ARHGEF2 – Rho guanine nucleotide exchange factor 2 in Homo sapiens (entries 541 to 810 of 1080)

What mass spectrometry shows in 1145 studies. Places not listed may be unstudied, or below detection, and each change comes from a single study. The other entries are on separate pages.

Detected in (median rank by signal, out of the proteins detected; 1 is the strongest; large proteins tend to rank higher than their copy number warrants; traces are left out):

• SK-OV-3 cells — #2100 of 4400 (4 studies, 1100 to 2800)
• AGS cells — #2300 of 5300 (3 studies, 2100 to 2500)
• MCF7 and T47D cells — #2700 of 7400 (1 study)
• PC-3 cells — #2400 of 5800 (10 studies, middle half 1900 to 2600)
• cardiac fibroblasts — #2000 of 3900 (1 study)
• substantia nigra — #2200 of 5000 (2 studies, 1500 to 3000)
• Huh1 cells — #2400 of 5900 (2 studies, 1300 to 3500)
• neuroblastoma cells — #1600 of 2700 (2 studies, 990 to 2300)
• skin mast cells — #1700 of 2900 (1 study)
• coronary artery endothelial cells — #2000 of 3900 (4 studies, 1400 to 2600)
• LS174T cells — #2500 of 6000 (1 study)
• stem cell-derived islets — #2200 of 4700 (1 study)
• proximal tubular epithelial cells — #2500 of 6400 (1 study)
• trophectoderm stem cells — #1700 of 3000 (1 study)
• hTERT-BJ-5ta fibroblasts — #1500 of 2300 (1 study)
• HAP1 cells — #2700 of 7100 (10 studies, middle half 2200 to 2900)
• prostate tumor orthograft (Homo sapiens with Mus musculus) — #1700 of 3000 (1 study)
• RT-112 cells — #1600 of 2600 (1 study)
• oral squamous cell carcinoma — #2200 of 4600 (1 study)
• pancreatic islets — #2500 of 5800 (2 studies, 1000 to 3900)
• tumor-associated macrophages — #2200 of 4700 (2 studies, 970 to 3500)
• SK-N-SH cells — #1900 of 3300 (1 study)
• NCI-H1650 cells — #1900 of 3300 (1 study)
• choroid plexus organoids — #2600 of 6300 (1 study)
• trophoblast stem cells — #2400 of 5200 (2 studies, 1600 to 3200)
• NBL-S cells — #2000 of 3900 (1 study)
• pancreatic β-like cell spheroids — #1600 of 2400 (1 study)
• H4 neuroglioma cells — #1900 of 3500 (1 study)
• retinal pigment epithelium — #2800 of 7100 (1 study)
• WPMY-1 cells — #1800 of 3100 (1 study)
• HepG2 cells — #2800 of 7200 (15 studies, middle half 2400 to 3500)
• craniopharyngioma — #2400 of 5300 (1 study)
• HGEK-16 gingival keratinocytes (Homo sapiens with Aggregatibacter actinomycetemcomitans) — #1900 of 3300 (1 study)
• cardiac organoids — #2700 of 6600 (1 study)
• ECRF24 cells — #1900 of 3300 (1 study)
• ventricular zone — #1700 of 2600 (1 study)
• BJ fibroblasts — #1700 of 2500 (1 study)
• infrarenal aorta — #1600 of 2300 (1 study)
• A549 cells — #2800 of 6900 (19 studies, middle half 2000 to 3300)
• kidney cortex — #2000 of 3600 (2 studies, 280 to 3800)
• HK-2 cells (Homo sapiens with Severe acute respiratory syndrome coronavirus 2) — #2200 of 4300 (1 study)
• CaOV3 cells — #2400 of 5000 (1 study)
• subcutaneous adipose tissue — #2300 of 4800 (2 studies, 1200 to 3500)
• heart left ventricle — #2800 of 6800 (2 studies, 2700 to 2900)
• A431 cells — #3000 of 8000 (2 studies, 2400 to 3700)
• endometrium — #2100 of 4000 (1 study)
• 2102Ep cells — #1900 of 3200 (1 study)
• ACH-3P cells — #1800 of 2600 (1 study)
• H1944 cells — #1800 of 2700 (1 study)
• blood — #2000 of 3400 (1 study)
• IGROV1 cells — #2500 of 5200 (1 study)
• WI-38 cells — #1800 of 2500 (1 study)
• CD8+ T cell clones — #1900 of 2800 (1 study)
• olfactory bulb — #1900 of 3000 (2 studies, 1600 to 2300)
• A549 cells (Homo sapiens with Human adenovirus C serotype 5) — #2600 of 5600 (1 study)
• testis — #2700 of 5700 (1 study)
• BE(2)-C cells — #3100 of 7400 (1 study)
• induced hepatocytes — #2800 of 5900 (1 study)
• A549-ACE2 cells — #2600 of 5100 (3 studies, 2400 to 2900)
• 143B cells — #2400 of 4500 (1 study)
• A1847 cells — #2400 of 4400 (1 study)
• brain organoids (Homo sapiens with Oropouche virus) — #2600 of 5200 (1 study)
• liver metastasis — #3000 of 7000 (1 study)
• meninges — #2000 of 3100 (1 study)
• 22Rv1 cells — #2800 of 6000 (5 studies, 2000 to 3500)
• HCC1937 cells — #2300 of 4100 (1 study)
• placental villi (Homo sapiens with Zika virus) — #2100 of 3200 (1 study)
• cultured adipocytes — #2900 of 6000 (1 study)
• dorsolateral prefrontal cortex — #2000 of 2800 (1 study)
• honeycomb cyst airway — #2200 of 3500 (1 study)
• cardiac microtissue — #2200 of 3300 (1 study)
• A549 cells (Homo sapiens with Influenza A virus) — #3500 of 8600 (3 studies, 2800 to 4500)
• internal thoracic artery endothelial cells — #2100 of 3000 (1 study)
• SQ20B cells — #2100 of 3200 (1 study)
• RCC4 cells — #3000 of 6300 (1 study)
• OE33 cells — #2800 of 5500 (1 study)
• mammary epithelial and breast cancer cell lines — #2500 of 4300 (1 study)
• organotypic epidermis — #3100 of 6700 (1 study)
• A549-ACE2 cells (Homo sapiens with Severe acute respiratory syndrome coronavirus 2) — #2700 of 5200 (3 studies, 2400 to 2800)
• HMEC-1 cells — #2200 of 3300 (1 study)
• colon cancer cells — #3000 of 6100 (1 study)
• KM12L4a cells — #2900 of 5600 (1 study)
• HGEK-16 gingival keratinocytes (Homo sapiens with Aggregatibacter aphrophilus) — #2200 of 3300 (1 study)
• teratoma — #2300 of 3400 (1 study)
• Caco-2 cells (Homo sapiens with Severe acute respiratory syndrome coronavirus 2) — #2800 of 5200 (3 studies, 2500 to 3000)
• colon goblet cells — #3200 of 6800 (1 study)
• NCI-H292 cells — #3000 of 6000 (1 study)
• placental villi — #2200 of 3200 (1 study)
• HCT-15 cells — #3000 of 5900 (2 studies, 2100 to 4000)
• Expi293F cells — #2300 of 3400 (1 study)
• LNCaP AI cells — #3300 of 6700 (1 study)
• iPSC-derived podocytes — #2300 of 3400 (1 study)
• iPSC-derived dopaminergic neurons — #3700 of 8800 (1 study)
• Huh7 xenograft tumor (Homo sapiens with Mus musculus) — #2700 of 4400 (1 study)
• Caki-1 cells — #2300 of 3400 (1 study)
• exocrine pancreas — #3100 of 5800 (2 studies, 3000 to 3200)
• A549-ACE2 cells (Homo sapiens with Severe acute respiratory syndrome-related coronavirus) — #2800 of 4800 (1 study)
• kidney organoids — #2400 of 3500 (1 study)
• intestinal organoid monolayers (Homo sapiens with microbial community) — #3300 of 6300 (1 study)
• kidney tubulointerstitium — #3400 of 6800 (1 study)
• transplanted colon organoids — #3400 of 6700 (1 study)
• soleus muscle — #3200 of 5800 (1 study)
• HEK293T cells (Homo sapiens with Severe acute respiratory syndrome coronavirus 2) — #3000 of 5200 (1 study)
• LNCaP cells — #3400 of 6300 (5 studies, 2200 to 4200)
• OV81.2 cells — #3600 of 7200 (1 study)
• iPSC-derived midbrain dopaminergic neurons — #3500 of 6800 (2 studies, 2800 to 4200)
• colon mucosa — #2900 of 4600 (2 studies, 2800 to 3000)
• colorectal cancer organoids — #3400 of 6300 (2 studies, 3100 to 3700)
• stem cell-derived cardiomyocyte aggregates — #2700 of 4000 (1 study)
• liver — #3100 of 5300 (4 studies, 2400 to 4100)
• A549 cells (Homo sapiens with Influenza B virus) — #3200 of 5300 (1 study)
• skin tumor — #3500 of 6500 (1 study)
• bile duct — #3000 of 4600 (1 study)
• LGG275 astrocytoma cells — #3200 of 5300 (1 study)
• granulosa cells — #3400 of 5700 (1 study)
• kidney — #3000 of 4500 (3 studies, 1200 to 3700)
• naive pluripotent stem cells — #2900 of 4300 (1 study)
• colorectal adenoma — #3300 of 5200 (2 studies, 3200 to 3400)
• OV231 cells — #3800 of 7200 (1 study)
• kidney tubules — #3200 of 5000 (1 study)
• right atrium — #3300 of 5200 (2 studies, 2900 to 3700)
• EBC-1 cells — #3900 of 7100 (1 study)
• 2-cell embryo — #3600 of 6100 (1 study)
• N/TERT-1 keratinocytes — #3900 of 6900 (1 study)
• urinary bladder — #3200 of 4600 (1 study)
• left ventricle — #3900 of 6700 (2 studies, 3300 to 4500)
• left atrium — #3600 of 5300 (1 study)
• jejunal mucosa — #4100 of 6400 (1 study)
• PEO1 cells — #4100 of 6300 (1 study)
• pancreas — #4200 of 6300 (2 studies)
• VCaP cells — #4500 of 7100 (1 study)
• myocardium — #4200 of 6000 (1 study)
• VL-17A cells — #4300 of 6100 (1 study)
• iPSC-derived retinal pigment epithelium — #5000 of 7600 (1 study)
• prostate cancer organoids — #4900 of 7100 (1 study)
• mammary xenograft tumor (Homo sapiens with Mus musculus) — #5500 of 8300 (1 study)

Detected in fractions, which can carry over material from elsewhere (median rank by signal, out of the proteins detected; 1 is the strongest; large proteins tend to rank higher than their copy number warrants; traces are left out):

• 16HBE14o- cells, microvesicles (Homo sapiens with Mycobacteroides abscessus) — #14 of 4500 (1 study)
• 16HBE14o- cells, microvesicles — #13 of 3800 (1 study)
• L363 cells, cell surface — #110 of 3000 (1 study)
• plasma cells, cell surface — #150 of 3500 (1 study)
• U-87 MG cells, extracellular vesicles — #38 of 210 (1 study)
• angular gyrus, sarkosyl-insoluble fraction — #260 of 7500 (1 study)
• fibroblasts, organelles — #240 of 6700 (1 study)
• fibroblasts, organelles (Homo sapiens with Murine respirovirus) — #240 of 6700 (1 study)
• K562 cells, NP-40-soluble fraction — #230 of 5400 (1 study)
• RPMI 8226 cells, cell surface — #200 of 2900 (2 studies, 160 to 230)
• rhabdomyosarcoma cells, membranes — #260 of 4500 (1 study)
• H1299 cells, nuclear inclusions — #230 of 3300 (1 study)
• NGP cells, plasma membrane — #410 of 5500 (1 study)
• ARH-77 cells, cell surface — #290 of 2500 (1 study)
• KOPN-8 cells, cell surface — #280 of 2100 (1 study)
• Jurkat cells, extracellular vesicles — #410 of 4600 (1 study)
• K562 cells, lysosomes — #370 of 3700 (1 study)
• IMR-90 cells, insoluble fraction — #520 of 7300 (1 study)
• myoblasts, membranes — #350 of 3000 (1 study)
• MM.1S cells, cell surface — #360 of 2900 (1 study)
• fetal cortex cerebroids, insoluble extracellular matrix fraction — #360 of 2500 (1 study)
• K562 cells, lysosomal insoluble fraction — #450 of 3600 (1 study)
• cerebral cortex, microvessels — #600 of 6100 (1 study)
• fibroblasts, cytosol — #600 of 6100 (1 study)
• REH cells, cell surface — #380 of 2300 (1 study)
• cerebral cortex, insoluble fraction — #280 of 1200 (1 study)
• BEL-1 cells, cell surface — #390 of 2300 (1 study)
• HL-60 cells, nucleus — #320 of 1600 (2 studies, 200 to 450)
• frontal cortex, sarkosyl-insoluble fraction — #380 of 2100 (1 study)
• fibroblasts, cytosol (Homo sapiens with Murine respirovirus) — #660 of 5900 (1 study)
• HEK293 cells, polysome fractions 11-20 — #420 of 2300 (1 study)
• MRC-5 cells, membranes — #470 of 2800 (1 study)
• SEM cells, cell surface — #440 of 2400 (1 study)
• fibroblasts, nucleus — #740 of 6600 (1 study)
• iPSC-derived cortical neurons, insoluble fraction — #540 of 3200 (1 study)
• AMO-1 cells, cell surface — #500 of 2600 (3 studies, 140 to 660)
• TOM-1 cells, cell surface — #470 of 2300 (1 study)
• SK-BR-3 cells, membranes — #480 of 2500 (1 study)
• fibroblasts, nucleus (Homo sapiens with Murine respirovirus) — #800 of 6600 (1 study)
• EBV B lymphoblastoid cells, cell surface — #520 of 2700 (1 study)
• HEK293 cells, polysome fractions 9-10 — #540 of 2900 (1 study)
• MOLM-13 cells, mitochondria — #460 of 2100 (1 study)
• RS4;11 cells, cell surface — #520 of 2600 (1 study)
• fetal cortex cerebroids, soluble ECM fraction — #540 of 2800 (1 study)
• BLaER1 cells, chromatin — #720 of 4800 (1 study)
• cerebral cortex, synaptoneurosomes — #780 of 5400 (1 study)
• PLB-985 cells, extracellular vesicles — #430 of 1500 (1 study)
• brain white matter, myelin — #740 of 4600 (1 study)
• angular gyrus, Sarkosyl-soluble fraction — #710 of 4000 (1 study)
• KE-37 cells, centrosomes — #620 of 3000 (1 study)
• PLB-985 cells, extracellular vesicles (Homo sapiens with Aspergillus fumigatus) — #440 of 1500 (1 study)
• BV-173 cells, cell surface — #600 of 2500 (1 study)
• HepG2 cells, mitochondria — #490 of 1700 (1 study)
• hippocampus, lysis buffer extract — #790 of 4300 (1 study)
• Huh7 cells, cytoplasm — #920 of 5700 (1 study)
• Huh7 cells, nucleus — #830 of 4200 (1 study)
• foreskin fibroblasts, cytoplasm — #1000 of 5900 (1 study)
• NCI-H358 cells in decellularized lung scaffold, extracellular matrix extract (Homo sapiens with Rattus norvegicus) — #730 of 3000 (1 study)
• KBM-7 cells, chromatin — #760 of 3200 (1 study)
• NCCIT cells, membranes — #980 of 3400 (1 study)
• RPE1 cells, chromatin — #1300 of 4600 (1 study)
• hippocampus, RIPA buffer extract — #1200 of 4200 (1 study)
• iPSC-derived cardiac fibroblast matrix, decellularized extracellular matrix — #1400 of 5700 (1 study)
• engineered vascular tissue, ECM-enriched extract (guanidine) — #1800 of 7800 (1 study)

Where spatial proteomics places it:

• nucleus (UniProt gives cytoplasm and cytoskeleton) — U2OS cells, MRC-5 cells

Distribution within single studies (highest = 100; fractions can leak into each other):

• haematopoietic and lymphoid cancer cell lines 100, skin cancer cell lines 83, thyroid cancer cells 78, pleura cancer cell lines 77, down to prostate cancer cell lines 32
• BT-549 cells 100, HCC1569 cells 84, HCC1954 cells 80, HCC70 cells 80, down to MCF7 cells 44
• HCC1143 cells 100, SUM149PT cells 99, HCC38 cells 90, MDA-MB-157 cells 73, down to MCF7 cells 38
• hepatic stellate cells 100, Kupffer cells 61, liver sinusoidal endothelial cells 47
• KOPN-8 cells cell surface 100, REH cells cell surface 82, SEM cells cell surface 69, TOM-1 cells cell surface 63, down to SUP-B15 cells cell surface 26
• PL-21 cells 100, UT-7 cells 97, THP-1 cells 90, PLB-985 cells 76, down to KG-1a cells 19
• TT cells 100, COR-L24 cells 79, SU.86.86 cells 41, KYSE-270 cells 29
• SK-BR-3 cells membranes 100, PNT2 cells membranes 25, Caco-2 cells membranes 21
• Jurkat cells 100, SK-N-AS cells 37, HEK293T cells 19, CAL-33 cells 16
• RPE1 cells 100, U2OS cells 90, HEK293T cells 58, HCT116 cells 56
• SNU-387 cells 100, Hep3B cells 83, HLF cells 50, PH5CH hepatocytes 39, down to HuH-6 cells 12
• LPS141 cells 100, K562 cells 99, SK-MEL-147 cells 98, BLM cells 64, down to MCF7 cells 9
• SW1990 cells 100, AsPC-1 cells 98, PANC-1 cells 55, Panc 10.05 cells 39, down to HPAC cells 32
• Jurkat cells 100, RKO cells 46, K562 cells 46, HEK293 cells 29, down to LNCaP cells 6
• SNU-387 cells 100, Hep3B cells 85, HLF cells 50, PH5CH cells 40, down to Huh-6 cells 13
• NCI-H23 cells culture medium 100, NCI-H1975 cells culture medium 78, NCI-H1437 cells culture medium 31
• GIN31 cells 100, GIN8 cells 50, GIN28 cells 49, astrocytes 23
• GIN31 cells membranes 100, GIN8 cells membranes 55, GIN28 cells membranes 41, astrocytes membranes 24
• ES-2 cells 100, OVSAHO cells 97, KURAMOCHI cells 91, JHOC-5 cells 49, down to IGROV1 cells 35
• fractions of MDA-MB-231 cells: small extracellular vesicles 100, motile vesicles 98, blebbisomes 95, large extracellular vesicles 29

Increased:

• human A1847 ovarian cancer cells | dBET6-resistant vs parental | 1.9x (n=4)
• human A1847 ovarian cancer cells | thalidomide-degrader-resistant vs parental | 1.8x (n=4)
• human A375 melanoma cells | tunicamycin vs untreated, in parental cells | 10x (n=3, technical repeats)
• human A549-ACE2 cells | tubercidin vs DMSO, SARS-CoV infected | 1.6x (n=4)
• human A549-ACE2 cells | tubercidin vs DMSO, SARS-CoV-2 infected | 1.7x (n=4)
• differentiated polarized monolayers of human ARPE-19 cells | LPS (24 h) vs untreated | 1.4x (n=3)
• human ASC/TERT1 adipose-derived mesenchymal stem cells carrying an empty vector | osteogenic induction for 14 days vs growth medium (day 0), mock control cells | 2.1x (n=3)
• human ASC/TERT1 adipose-derived mesenchymal stem cells carrying a control shRNA vector | osteogenic induction for 14 days vs growth medium (day 0), control shRNA cells | 1.8x (n=3)
• primary normal human bronchial epithelial cells (NHBE) grown in culture | SARS-CoV-2 infection vs mock, both vehicle-treated | 1.6x (n=6)
• human BT-549 breast cancer cells vs human MCF-10A breast epithelial cells | BT-549 triple-negative breast cancer cells vs non-tumorigenic MCF-10A cells | 1.9x (n=9)
• human BxPC-3 pancreatic ductal adenocarcinoma cells | RS-35d (20 µM, 24 h) vs DMSO vehicle | 2.4x (n=3)
• primary chronic lymphocytic leukemia B cells from peripheral blood of patients, cultured ex vivo | 48 h after BCR stimulation vs before stimulation | 1.5x (n=6)
• colorectal cancer patient-derived organoid cells expanded in culture | interferon gamma (600 ng/ml, 48 h) vs DMSO vehicle control | 1.4x (n=3)
• human DU145 prostate cancer cells | GC7 vs untreated | 1.6x (n=3)
• crude chromatin fraction of human HEK293 cells | heat shock followed by recovery vs control | 1.5x (n=3)
• human HEK293 cells | COX6B1 knockout vs wild type | 1.8x (n=3)
• human HEK293 cells | ATP5F1B knockout vs wild type | 1.8x (n=3)
• human HEK293 cells | SDHA knockout vs control | 1.7x (n=3)
• human HEK cells with inducible His-tagged SPG7 | doxycycline-induced SPG7 E409Q vs uninduced (DMSO) | 2x (n=5)
• human HT-1080 cells | PSTK knockout vs wild type, both treated with BSO | 1.5x (n=5)
• human HT29 colorectal cancer cells | PHD2 and GSTP1 double knockout vs control | 1.6x (n=3)
• human HT-29 colorectal adenocarcinoma cells | 50 µM mitragynine (24 h) vs DMSO vehicle | 2x (n=5)
• human Huh7.5 hepatoma cells transduced with lentivirus | dengue virus 2 infection vs mock, in empty-vector control cells | 2.4x (n=5)
• ileal biopsies from patients with Crohn's disease | ulcer edge vs paired non-involved tissue | 1.5x (n=8)
• human imBMEP-A immortalized bone marrow erythroid progenitor cells | day 7 vs day 0 of differentiation | 5.6x (n=8)
• proliferative early-passage human IMR90 lung fibroblasts | serum starvation (0.01% FBS, 1 day) vs complete medium | 2.1x (n=3)
• macrophages differentiated from human induced pluripotent stem cells | IFNγ plus LPS (48 h) vs untreated | 2x (n=3)
• macrophages differentiated from human induced pluripotent stem cells | IFNγ plus LPS vs IL-4 (48 h) | 2.1x (n=3)
• human Ff-I01 iPSCs differentiated into hepatocyte-like cells in 2D culture | day 4 of differentiation vs day 0 iPSCs | 2.2x (n=2)
• human Ff-I01 iPSCs differentiated into hepatocyte-like cells in 2D culture | day 7 of differentiation vs day 0 iPSCs | 1.7x (n=3)
• human K029A melanoma cells | chronic BRAF-inhibitor resistant vs parental, both DMSO-treated | 1.5x (n=3)
• immortalized human KM155C25 skeletal muscle satellite cells | differentiation day 3 (72 h) vs proliferating myoblasts (day -1) | 1.4x (n=3)
• immortalized human KM155C25 skeletal muscle satellite cells | differentiation day 4 (96 h) vs proliferating myoblasts (day -1) | 1.5x (n=3)
• liver tissue from patients with hepatocellular carcinoma | hepatocellular carcinoma tumor vs adjacent non-tumor tissue | 4.1x (n=124)
• formalin-fixed paraffin-embedded liver tissue from patients with hepatocellular carcinoma | lymphocyte-rich hepatocellular carcinoma vs adjacent normal tissue | 4.1x (n=13)
• immune cell-depleted cell pellets (tumor, hepatocyte and stromal cells) from liver tissue of patients with hepatocellular carcinoma | hepatocellular carcinoma tumor vs adjacent non-tumorous liver | 2.2x (n=29)
• human LNCaP cells | compound T (48 h) vs DMSO | 2.6x (n=3)
• human LUHMES cells differentiated towards neurons in culture | day 15 of differentiation vs day 0, wild type | 2.7x (n=3)
• human MDA-MB-231 triple-negative breast cancer cells | TR-57 (150 nM, 48 h) vs DMSO vehicle | 2.3x (n=11)
• human MO3.13 oligodendroglial cell line | PMA (96 h) vs untreated | 1.9x (n=3)
• human MO3.13 oligodendroglial cell line | PMA vs untreated | 2x (n=3)
• human NCI-H1944 lung adenocarcinoma cells | IFN-γ (48 h) vs no IFN-γ, both with negative control siRNA | 1.4x (n=3)
• human NCI-H1944 lung adenocarcinoma cells | IFN-γ (48 h) vs no IFN-γ, both with PTP4A1 siRNA | 1.3x (n=3)
• human OMM2.5 uveal melanoma cells expressing Cas9 with a doxycycline-inducible CDS2 sgRNA | doxycycline-induced CDS2 knockout vs DMSO vehicle | 2.9x (n=3)
• human OVCAR8 ovarian cancer cells | LDN-57444 (10 µM, 48 h) vs DMSO control | 1.7x (n=4)
• human PC3 cells | compound T (48 h) vs DMSO | 2.4x (n=3)
• human PC-3 prostate cancer cells | β-boswellic acid (50 µM, 48 h) vs untreated | 2.4x (n=3)
• human induced pluripotent stem cell-derived retinal pigment epithelium monolayers | 12 h after enzymatic dissociation vs undissociated monolayer | 1.3x (n=3)
• human induced pluripotent stem cell-derived retinal pigment epithelium monolayers | 48 h after enzymatic dissociation vs undissociated monolayer | 1.5x (n=3)